Polar metabolites in human iPSC-derived control cortical organoids

Cortical brain organoids were grown from induced pluripotent stem cells of healthy control individuals and collected at day 77 in culture. They served as the reference group in a study of ALG13-CDG, an X-linked congenital disorder of N-linked glycosylation. ALG13 adds N-acetylglucosamine during assembly of the lipid-linked glycan precursor. A targeted LC-MS panel measured polar metabolites from glycolysis, the hexosamine pathway, glutamine metabolism and the pentose phosphate pathway in whole organoid extracts.

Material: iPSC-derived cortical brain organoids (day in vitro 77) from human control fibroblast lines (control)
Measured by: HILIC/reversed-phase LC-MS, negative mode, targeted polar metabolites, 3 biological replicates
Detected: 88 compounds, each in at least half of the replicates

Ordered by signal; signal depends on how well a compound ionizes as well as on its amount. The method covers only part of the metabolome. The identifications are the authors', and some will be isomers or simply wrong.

Compound	Seen in
Lactic acid	3/3
N-Acetylaspartic acid	3/3
Glutamine	3/3
Malic acid	3/3
Glutathione	3/3
Glyceraldehyde 3-phosphate	3/3
Succinic acid	3/3
Glutamic acid	3/3
Isoleucine	3/3
Hexose	3/3
Threonine	3/3
Betaine	3/3
Dihydroxyacetone phosphate	3/3
Phenylalanine	3/3
Citric acid	3/3
Sorbitol	3/3
UDP-N-acetylglucosamine	3/3
Aspartic acid	3/3
Taurine	3/3
Tyrosine	3/3
N-Acetylneuraminic acid	3/3
Hexose phosphate	3/3
NAD+	3/3
Alanine	3/3
AMP	3/3
Serine	3/3
3-Phosphoglyceric acid	3/3
ADP	3/3
Ribose 5-phosphate	3/3
UMP	3/3
Fumaric acid	3/3
Methionine	3/3
UDP-hexose	3/3
Glycine	3/3
Proline	3/3
Hexose bisphosphate	3/3
GABA	3/3
Sedoheptulose phosphate	3/3
2-Oxobutyric acid	3/3
Asparagine	3/3
Histidine	3/3
UDP-glucuronic acid	3/3
CMP-N-acetylneuraminic acid	3/3
Lysine	3/3
Glutathione disulfide	3/3
ATP	3/3
Tryptophan	3/3
UDP	3/3
Xylulose 5-phosphate	3/3
Arginine	3/3
Cysteine-glutathione disulfide	3/3
Phosphocreatine	3/3
Pentose	3/3
Ribulose 5-phosphate	3/3
GMP	3/3
GDP-mannose	3/3
CMP	3/3
Phosphoenolpyruvic acid	3/3
IMP	3/3
Orotic acid	3/3
GDP-fucose	3/3
NADH	3/3
Ribitol	3/3
Xanthine	3/3
Hypoxanthine	3/3
Hexosamine phosphate	3/3
UTP	3/3
Erythrose 4-phosphate	3/3
6-Phosphogluconic acid	3/3
CDP	3/3
GDP	3/3
cAMP	3/3
dTMP	3/3
FAD	3/3
Thymidine	3/3
dTDP	3/3
Cysteine	3/3
NADP+	3/3
Sedoheptulose	3/3
NADPH	3/3
Inosine	3/3
CTP	3/3
Uridine	3/3
Cytidine	3/3
Acetyl-CoA	3/3
GTP	3/3
N-Acetylhexosamine	3/3
Coenzyme A	2/3

Lactic acid leads the list, as expected for glycolytically active organoid tissue. N-acetylaspartic acid, a metabolite made mainly by neurons, ranks second. This is followed by glutamine, glutathione and TCA-cycle acids. Nucleotide sugars that feed glycosylation, including UDP-N-acetylglucosamine, GDP-mannose and CMP-N-acetylneuraminic acid, are also detected.